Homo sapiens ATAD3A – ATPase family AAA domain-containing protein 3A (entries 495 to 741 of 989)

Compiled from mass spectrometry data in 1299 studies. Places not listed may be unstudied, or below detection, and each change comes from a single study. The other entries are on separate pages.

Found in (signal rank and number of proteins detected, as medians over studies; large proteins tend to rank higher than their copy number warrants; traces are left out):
- U937 cells: rank 1500 of 5800 (5 studies, 390 to 1700)
- intestinal organoid monolayers (Homo sapiens with microbial community): rank 1600 of 6300 (1 study)
- brain endothelial cells: rank 1800 of 8500 (1 study)
- Hs 578T cells: rank 1500 of 5600 (2 studies, 250 to 2700)
- substantia nigra: rank 1400 of 5000 (2 studies, 1300 to 1500)
- placental villi (Homo sapiens with Zika virus): rank 1100 of 3200 (1 study)
- lung endothelial cells: rank 1800 of 8500 (1 study)
- pleura: rank 1500 of 5500 (1 study)
- perirhinal cortex: rank 1400 of 4900 (1 study)
- rectal cancer: rank 1200 of 4000 (1 study)
- PNT1A cells: rank 1400 of 5300 (1 study)
- cytotrophoblast progenitor cells: rank 1100 of 2900 (1 study)
- blood outgrowth endothelial cells: rank 1800 of 8300 (1 study)
- iPSC-derived cardiomyocyte differentiation culture: rank 1300 of 4400 (1 study)
- oral squamous cell carcinoma: rank 1400 of 4600 (1 study)
- SK-OV-3 cells: rank 1300 of 3900 (3 studies, 860 to 1600)
- coronary artery smooth muscle cells: rank 1200 of 3600 (2 studies, 1100 to 1300)
- trophoblast stem cells: rank 1500 of 5200 (2 studies, 1400 to 1600)
- breast: rank 1600 of 5900 (3 studies, 830 to 2000)
- exocrine pancreas parenchyma: rank 1000 of 2500 (1 study)
- ovarian tumor: rank 1800 of 7300 (3 studies, 860 to 2200)
- fibroblasts (Homo sapiens with Human betaherpesvirus 5): rank 1700 of 6900 (1 study)
- lung: rank 1500 of 5300 (6 studies, 1000 to 3400)
- aortic endothelial cells: rank 1900 of 8600 (1 study)
- liver: rank 1400 of 4800 (16 studies, middle half 1200 to 1800)
- KGN cells: rank 1300 of 4100 (3 studies, 1100 to 1600)
- cardiac fibroblasts: rank 1200 of 3200 (2 studies, 950 to 1400)
- OPM-2 cells: rank 1900 of 8100 (1 study)
- cardiac endothelial cells: rank 1900 of 8400 (1 study)
- NB1 cells: rank 1900 of 8300 (2 studies, 840 to 3000)
- DU145 cells: rank 1600 of 6200 (2 studies, 1600 to 1700)
- left ventricle myocardium: rank 1100 of 2700 (2 studies, 630 to 1600)
- BT-474 cells: rank 1800 of 7700 (2 studies, 850 to 2800)
- IMR-90 cells: rank 1800 of 7500 (1 study)
- CD8+ T cells: rank 1100 of 2800 (2 studies, 840 to 1400)
- liver endothelial cells: rank 1900 of 8400 (1 study)
- iPSC-derived skeletal muscle cells: rank 720 of 1200 (1 study)
- epidermis: rank 1000 of 2200 (2 studies, 470 to 1500)
- ES-2 cells: rank 1500 of 4800 (1 study)
- WPMY-1 cells: rank 1200 of 3100 (1 study)
- pluripotent stem cell-derived neurons: rank 1400 of 4100 (1 study)
- hTERT RPE-1 cells: rank 1800 of 7100 (3 studies, 1000 to 2900)
- endothelial colony forming cells: rank 1900 of 8300 (1 study)
- ascending colon: rank 1000 of 2300 (1 study)
- myocardium: rank 1100 of 2800 (1 study)
- NUGC cells: rank 1000 of 2200 (1 study)
- NIH:OVCAR-3 cells: rank 1500 of 4900 (1 study)
- adipose-derived stem cells: rank 1200 of 3100 (1 study)
- head and neck squamous cell carcinoma tumor: rank 2000 of 9200 (1 study)
- CaOV3 cells: rank 1500 of 5000 (1 study)
- CA1 region of hippocampus: rank 1600 of 5300 (1 study)
- fibroblasts (Homo sapiens with human cytomegalovirus): rank 1700 of 6600 (1 study)
- skeletal muscle: rank 1000 of 2100 (12 studies, middle half 960 to 1100)
- foreskin fibroblasts: rank 1500 of 5100 (2 studies, 900 to 2200)
- white matter: rank 1300 of 3600 (3 studies, 750 to 1400)
- brain: rank 1500 of 4500 (4 studies, 1000 to 2000)
- thyroid gland: rank 1400 of 4100 (2 studies, 1300 to 1500)
- RCC4 cells: rank 1700 of 6300 (1 study)
- bone marrow reticulocytes: rank 910 of 1700 (1 study)
- RT-112 cells: rank 1100 of 2600 (2 studies, 690 to 1500)
- embryonic stem cells: rank 1900 of 7100 (6 studies, 1000 to 4200)
- ventricular zone: rank 1100 of 2600 (1 study)
- kidney: rank 1400 of 3900 (5 studies, 850 to 2900)
- monocyte-derived macrophages: rank 1700 of 5700 (6 studies, 750 to 2000)
- pancreatic ductal adenocarcinoma cells: rank 840 of 1400 (1 study)
- amniotic fluid cells: rank 1200 of 2700 (1 study)
- heart left ventricle: rank 1500 of 4300 (4 studies, 620 to 2400)
- Huh-7 Lunet cells: rank 1200 of 2700 (1 study)
- LPS141 cells: rank 1800 of 6600 (1 study)
- H1944 cells: rank 1200 of 2700 (1 study)
- cortical plate: rank 1100 of 2600 (1 study)
- glioblastoma tumor: rank 1300 of 3100 (1 study)
- PL45 cells: rank 1100 of 2500 (1 study)
- memory T cells: rank 1700 of 5500 (1 study)
- H1975 cells: rank 1200 of 3000 (1 study)
- A549 cells (Homo sapiens with Severe acute respiratory syndrome coronavirus 2): rank 1500 of 4500 (3 studies, 1500 to 2500)
- subcutaneous adipose tissue: rank 1600 of 4800 (2 studies, 1100 to 2000)
- alveolar type 2 epithelial cells: rank 1200 of 2600 (1 study)
- MDA-MB-468 cells: rank 1700 of 5600 (5 studies, 790 to 3400)
- placenta barrier model: rank 1900 of 7000 (1 study)
- iPSC-derived podocytes: rank 1300 of 3400 (1 study)
- fibroblasts: rank 1700 of 5700 (6 studies, 700 to 2500)
- Panc 10.05 cells: rank 1700 of 5500 (1 study)
- vertebra bone marrow: rank 1700 of 5400 (1 study)
- AsPC-1 cells: rank 1500 of 4000 (3 studies, 690 to 2500)
- kidney tubules: rank 1600 of 5000 (1 study)
- temporal lobe: rank 1400 of 3800 (1 study)
- pericytes: rank 1900 of 6500 (1 study)
- iPSC-derived midbrain dopaminergic neurons: rank 1900 of 6800 (2 studies, 1200 to 2600)
- brain organoids (Homo sapiens with Oropouche virus): rank 1700 of 5200 (1 study)
- stem cell-derived cardiomyocyte aggregates: rank 1500 of 4000 (1 study)
- HFFF-TERT fibroblasts (Homo sapiens with Human betaherpesvirus 5): rank 2000 of 7000 (2 studies, 1500 to 2400)
- olfactory neuroepithelial cells: rank 1300 of 2900 (1 study)
- SNU-C5 cells (Homo sapiens with Escherichia coli): rank 2300 of 9100 (1 study)
- HGEK-16 gingival keratinocytes (Homo sapiens with Aggregatibacter aphrophilus): rank 1400 of 3300 (1 study)
- HFFF2 cells: rank 1900 of 6700 (1 study)
- cartilage chondrocytes: rank 1300 of 3100 (1 study)
- HFF-1 cells (Homo sapiens with Monkeypox virus): rank 1300 of 3000 (1 study)
- myoblasts (Homo sapiens with Zika virus): rank 1400 of 3300 (1 study)
- lung microvascular endothelial cells: rank 1600 of 4600 (1 study)
- HGEK-16 gingival keratinocytes (Homo sapiens with Aggregatibacter actinomycetemcomitans): rank 1400 of 3300 (1 study)
- jejunal mucosa: rank 1900 of 6400 (1 study)
- HGEK-16 gingival keratinocytes: rank 1300 of 3100 (1 study)
- iPSC-derived astrocytes: rank 2000 of 6800 (4 studies, 400 to 3100)
- NCI-H1650 cells: rank 1400 of 3300 (1 study)
- IGROV1 cells: rank 1700 of 5200 (1 study)
- UM-UC-3 cells: rank 1600 of 4100 (2 studies, 540 to 2600)
- HFFF-TERT fibroblasts (Homo sapiens with Vaccinia virus): rank 2000 of 6900 (2 studies, 1500 to 2500)
- blood platelets: rank 1400 of 3200 (3 studies, 1300 to 1400)
- high-grade glioma: rank 1700 of 4600 (1 study)
- HCC827 cells: rank 1600 of 4500 (2 studies, 620 to 2700)
- HGEK-16 gingival keratinocytes (Homo sapiens with Aggregatibacter aphrophilus with Aggregatibacter actinomycetemcomitans): rank 1400 of 3300 (1 study)
- U1 cells (Homo sapiens with Human immunodeficiency virus 1): rank 2000 of 6400 (1 study)
- MUTZ-3 cells: rank 1600 of 4200 (1 study)
- neural progenitor cells: rank 2100 of 7300 (3 studies, 1100 to 2900)
- sputum: rank 1300 of 2600 (1 study)
- limbal epithelial stem cells: rank 1600 of 4100 (1 study)
- HepaRG cells: rank 1200 of 2300 (2 studies, 910 to 1500)
- PSN1 cells: rank 2400 of 8900 (1 study)
- SNU-C5 cells: rank 2200 of 8000 (1 study)
- HFFF-TERT fibroblasts: rank 2100 of 6900 (2 studies, 1600 to 2600)
- naive T cells: rank 1900 of 5400 (1 study)
- melanoma: rank 2000 of 6100 (2 studies, 700 to 3200)
- exocrine pancreas: rank 1900 of 5800 (2 studies, 1100 to 2700)
- Huh7 cells (Homo sapiens with SARS coronavirus): rank 2000 of 6500 (1 study)
- thyroid: rank 1200 of 2200 (1 study)
- myoblasts: rank 1500 of 3400 (1 study)
- Caco-2 cells: rank 1600 of 3600 (4 studies, 1500 to 1900)
- neuroblastoma cells: rank 1000 of 1600 (1 study)
- neural stem cell spheroids: rank 1300 of 2600 (1 study)
- HK-2 cells (Homo sapiens with Severe acute respiratory syndrome coronavirus 2): rank 1700 of 4300 (1 study)
- regulatory T cells: rank 1500 of 3100 (1 study)
- HEK293T cells (Homo sapiens with Severe acute respiratory syndrome coronavirus 2): rank 1900 of 5200 (1 study)
- HFE cells: rank 1100 of 1700 (1 study)
- right atrial appendage: rank 1600 of 3900 (1 study)
- A1847 cells: rank 1700 of 4400 (1 study)
- sperm: rank 1800 of 4500 (6 studies, 430 to 2900)
- ovarian clear cell carcinoma cells: rank 2100 of 6100 (1 study)
- patient-derived tumoroids: rank 2100 of 6600 (1 study)
- osteosarcoma cells: rank 2200 of 7100 (1 study)
- THP-1 macrophages (Homo sapiens with Vaccinia virus): rank 2200 of 7200 (1 study)
- occipital cortex: rank 1600 of 3800 (1 study)
- frontal cortex: rank 1700 of 3900 (4 studies, 1200 to 4600)
- NCI-H2030 cells: rank 2000 of 5600 (2 studies, 1900 to 2000)
- mesangial cells: rank 2200 of 6800 (1 study)
- gastric tumor tissue immune cells: rank 1100 of 1600 (1 study)
- articular chondrocytes: rank 2300 of 7200 (1 study)
- low-grade serous ovarian cancer cells: rank 1600 of 3400 (1 study)
- brainstem: rank 1700 of 4000 (1 study)
- cervical squamous cell carcinoma cells: rank 2200 of 6300 (1 study)
- soleus muscle: rank 1900 of 4700 (2 studies, 1500 to 2200)
- LM2 cells: rank 2300 of 7400 (1 study)
- SeAx cells: rank 1600 of 3500 (1 study)
- conventional CD4+ T cells: rank 1500 of 3000 (1 study)
- CD3+ T cells: rank 1500 of 3100 (1 study)
- colon mucosa: rank 1800 of 4200 (3 studies, 1300 to 1800)
- platelets: rank 1600 of 3500 (5 studies, 1200 to 1700)
- pericytes (Homo sapiens with Human immunodeficiency virus 1 with Severe acute respiratory syndrome coronavirus 2): rank 2300 of 6500 (1 study)
- monocytes: rank 1500 of 3000 (3 studies, 900 to 1600)
- thymus: rank 1600 of 3100 (1 study)
- neural stem cells: rank 2600 of 8400 (2 studies, 920 to 4300)
- giant cell tumor of bone cells: rank 2400 of 7000 (1 study)
- bone marrow mesenchymal progenitor cells: rank 1700 of 3500 (1 study)
- 1BR3-hTERT cells: rank 2500 of 7400 (1 study)
- olfactory bulb: rank 1600 of 3000 (2 studies, 1500 to 1700)
- retina: rank 1900 of 4100 (2 studies, 1200 to 2500)
- BxPC-3 cells: rank 1700 of 3300 (3 studies, 860 to 1800)
- dorsolateral prefrontal cortex: rank 1600 of 2800 (1 study)
- pericytes (Homo sapiens with Severe acute respiratory syndrome coronavirus 2): rank 2400 of 6500 (1 study)
- meninges: rank 1600 of 3100 (1 study)
- 3D bone model: rank 1700 of 3300 (1 study)
- fibroblasts (Homo sapiens with Murine respirovirus): rank 2500 of 7300 (1 study)
- pancreatic β-like cell spheroids: rank 1400 of 2400 (1 study)
- right ventricle myocardium: rank 1500 of 2600 (1 study)
- cerebellum: rank 1800 of 3700 (5 studies, 1100 to 2200)
- pelvis: rank 2200 of 5400 (1 study)
- mobilized peripheral blood CD34+ cells: rank 2700 of 8300 (1 study)
- pelvis bone marrow: rank 2200 of 5500 (1 study)
- honeycomb cyst airway: rank 1800 of 3500 (1 study)
- epidermis of skin equivalent: rank 1800 of 3700 (1 study)
- renal proximal tubular epithelial cells (Homo sapiens with BK polyomavirus): rank 2600 of 7500 (1 study)
- leukemic stem/progenitor cells: rank 2700 of 7800 (1 study)
- OE19 cells: rank 1700 of 3200 (1 study)
- urinary bladder: rank 2100 of 4600 (1 study)
- iPSC-derived neural cells: rank 2800 of 8300 (1 study)
- HaCaT cells (Homo sapiens with Human alphaherpesvirus 1): rank 2400 of 5800 (1 study)
- small airway: rank 1600 of 2600 (1 study)
- Caki-1 cells: rank 1500 of 2200 (1 study)
- esophageal epithelium: rank 1600 of 2500 (1 study)
- thoracic aorta: rank 2600 of 6800 (1 study)
- THP-1 cells (Homo sapiens with Mycobacterium marinum): rank 1700 of 3100 (1 study)
- HEK293A cells: rank 2100 of 4400 (1 study)
- iris: rank 1700 of 2800 (1 study)
- HFFF-TERT fibroblasts (Homo sapiens with human cytomegalovirus): rank 2500 of 5800 (1 study)
- melanoma tumor: rank 1700 of 2700 (1 study)
- QH cells: rank 1900 of 3500 (1 study)
- skin: rank 1900 of 3400 (5 studies, 830 to 2100)
- neutrophils: rank 2000 of 3800 (2 studies, 1600 to 2400)
- brainstem organoids: rank 1800 of 3000 (1 study)
- renal proximal tubular epithelial cells: rank 2900 of 7500 (1 study)
- adrenal medulla: rank 1600 of 2400 (1 study)
- double-positive cells: rank 2500 of 5800 (1 study)
- ACH-3P cells: rank 1700 of 2600 (1 study)
- stratum corneum: rank 2000 of 3500 (1 study)
- differentiated neurons: rank 1900 of 3200 (1 study)
- frontal lobe: rank 1800 of 3000 (1 study)
- blood neutrophils: rank 2200 of 4100 (5 studies, 1200 to 2300)
- pheochromocytoma cells: rank 2100 of 3600 (1 study)
- neurons: rank 2600 of 5800 (1 study)
- H1792 cells: rank 1800 of 2900 (1 study)
- sonicate fluid: rank 1800 of 2700 (1 study)
- osteoblasts: rank 3000 of 7100 (1 study)
- mitral valve: rank 1900 of 3000 (1 study)
- mammary xenograft tumor (Homo sapiens with Mus musculus): rank 3200 of 8100 (1 study)
- B cells: rank 2500 of 4900 (2 studies, 1200 to 3800)
- motor cortex: rank 2000 of 3000 (1 study)
- cancer cell lines: rank 3000 of 6900 (2 studies, 1700 to 4300)
- skull: rank 2400 of 4200 (2 studies, 2000 to 2700)
- neuroepithelial stem cells: rank 2100 of 3200 (1 study)
- embryoid bodies: rank 3200 of 7200 (1 study)
- urothelial cells: rank 3300 of 7500 (1 study)
- CD4+CCR6+ T cells: rank 2700 of 5000 (1 study)
- urothelial cells (Homo sapiens with BK polyomavirus): rank 3400 of 7500 (1 study)
- intermediate monocytes: rank 2600 of 4100 (1 study)
- blood: rank 2400 of 3400 (1 study)
- synovial membrane: rank 3400 of 7000 (1 study)
- vertebra: rank 3100 of 5700 (1 study)
- MCF7 and T47D cells: rank 3500 of 7400 (1 study)
- monocyte-derived mature dendritic cells: rank 2600 of 3900 (1 study)
- BeWo b30 cells: rank 2700 of 4000 (1 study)
- telencephalic organoids: rank 3300 of 5900 (1 study)
- monocyte-derived mature dendritic cells (Homo sapiens with Human alphaherpesvirus 2): rank 2700 of 3800 (1 study)
- MDA-MB-231-LM2 cells: rank 3300 of 5600 (1 study)
- cultured adipocytes: rank 3500 of 6000 (1 study)
- iPSC-derived neuronal cells: rank 3900 of 7600 (1 study)
- NCI-H292 cells: rank 3500 of 6000 (1 study)
- choroid plexus organoids: rank 3700 of 6300 (1 study)

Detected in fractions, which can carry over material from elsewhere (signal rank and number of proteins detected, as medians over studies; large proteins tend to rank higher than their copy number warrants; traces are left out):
- K562 cells, mitochondria: rank 9 of 3100 (1 study)
- HEK293 cells, polysome fractions 9-10: rank 52 of 2900 (1 study)
- HEK293 cells, polysome fractions 11-20: rank 52 of 2300 (1 study)
- HEK293 cells, mitochondria: rank 62 of 2900 (7 studies, 51 to 240)
- HCT116 cells, mitochondria: rank 51 of 1900 (2 studies, 6 to 96)
- lung adenocarcinoma cell lines, membranes: rank 58 of 2200 (1 study)
- K562 cells, mitochondria insoluble fraction: rank 74 of 2700 (1 study)
- HEK293 cells, exported nanoparticle-condensate complexes: rank 73 of 2500 (1 study)
- DOK cells, migrasomes: rank 76 of 2300 (1 study)
- HL-60 cells, SMA-resistant membranes: rank 60 of 1400 (1 study)